TCDM_03134, EF-hand domain-containing protein in Trypanosoma cruzi [V5BUD9]

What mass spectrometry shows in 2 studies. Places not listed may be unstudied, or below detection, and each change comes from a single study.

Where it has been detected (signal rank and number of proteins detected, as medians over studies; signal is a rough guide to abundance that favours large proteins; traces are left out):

- cultured cells  no. 1500 of 3400 (2 studies, 770 to 2200)

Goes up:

- metacyclic trypomastigotes vs epimastigotes [Trypanosoma cruzi Sylvio X10 metacyclic trypomastigotes purified from culture vs Trypanosoma cruzi Sylvio X10 epimastigotes from axenic culture]: 2.7x (n=4)
- cell-derived trypomastigotes vs epimastigotes [Trypanosoma cruzi Sylvio X10 cell culture-derived trypomastigotes from infected H9-C2 cardiomyocyte cultures vs Trypanosoma cruzi Sylvio X10 epimastigotes from axenic culture]: 1.7x (n=4)